strl-1 (Steroidogenic acute regulatory-like protein 1) in Caenorhabditis elegans

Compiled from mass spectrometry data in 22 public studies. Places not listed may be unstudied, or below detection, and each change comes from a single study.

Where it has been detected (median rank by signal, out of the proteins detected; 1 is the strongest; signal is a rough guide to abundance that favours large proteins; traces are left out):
adult worm; no. 450 of 1900 (1 study)
intestine; no. 1200 of 2100 (1 study)
whole body; no. 2300 of 5200 (6 studies, 1200 to 3800)
whole organism; no. 2200 of 4500 (5 studies, 1500 to 2600)
larva; no. 2000 of 3300 (1 study)
young adult; no. 2600 of 5200 (2 studies, 2200 to 3000)
dauer larva; no. 2100 of 3100 (1 study)
whole animal; no. 2800 of 5000 (3 studies, 1800 to 2900)
L4 larva; no. 3100 of 6000 (1 study)
gravid adult; no. 2300 of 3400 (1 study)

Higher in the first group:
day 6 vs day 0, wild type, in insoluble protein aggregates from Caenorhabditis elegans: 1.6x (n=3)
day 15 vs day 1 of adulthood, wild type, in whole adult C. elegans worms: 2.2x (n=4)

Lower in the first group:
mobility class C vs mobility class A, in single whole aged Caenorhabditis elegans worms: 3.9x (n=10)
mobility class C vs mobility class B, in single whole aged Caenorhabditis elegans worms: 3.3x (n=10)
UV-B (60 mJ/cm2, 6 h) vs mock treatment, in whole L1 larvae of Caenorhabditis elegans (wild type N2): 1.7x (n=5)
daf-2(e1370) vs wild type, both at day 15 of adulthood, in whole adult C. elegans worms: 1.9x (n=4)

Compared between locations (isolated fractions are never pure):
gonad vs intestine, single-worm tissue, in Caenorhabditis elegans: 4.2x lower (n=6)
gonad vs intestine, tissue pooled from five worms, in Caenorhabditis elegans: 2.2x lower (n=4)